**Substrate binding protein (SCO1898), Streptomyces coelicolor**

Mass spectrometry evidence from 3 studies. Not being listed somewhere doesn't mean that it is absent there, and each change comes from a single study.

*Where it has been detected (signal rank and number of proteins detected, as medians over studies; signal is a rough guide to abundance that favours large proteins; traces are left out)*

- cultured cells: no. 340 of 1700 (3 studies, 160 to 710)

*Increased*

- strain 8H1B vs wild type [Streptomyces coelicolor colonies grown on SFM agar]: 1.9× (n=3)
- strain 9H1A vs wild type [Streptomyces coelicolor colonies grown on SFM agar]: 1.7× (n=3)
- strain 9H1B vs wild type [Streptomyces coelicolor colonies grown on SFM agar]: 1.8× (n=3)